## Bacteroides thetaiotaomicron Gamma-glutamyl phosphate reductase (proA)

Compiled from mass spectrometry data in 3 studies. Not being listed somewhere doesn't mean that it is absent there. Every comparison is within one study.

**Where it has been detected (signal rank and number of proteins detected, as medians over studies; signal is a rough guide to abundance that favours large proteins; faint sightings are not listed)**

cultured cells [rank 890 of 1900 (2 studies, 720 to 1100)]
cultured cells (Bacteroides thetaiotaomicron with Agathobacter rectalis) [rank 1000 of 2000 (1 study)]

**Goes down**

mucin vs glucose as sole carbon source — Bacteroides thetaiotaomicron VPI-5482 cultures in minimal medium — 2.3× (n=3)
soy protein vs glucose as sole carbon source — Bacteroides thetaiotaomicron VPI-5482 cultures in minimal medium — 1.8× (n=3)
rokA (glucokinase) deletion vs wild type — whole cells of Bacteroides thetaiotaomicron VPI-5482 — 1.7× (n=5)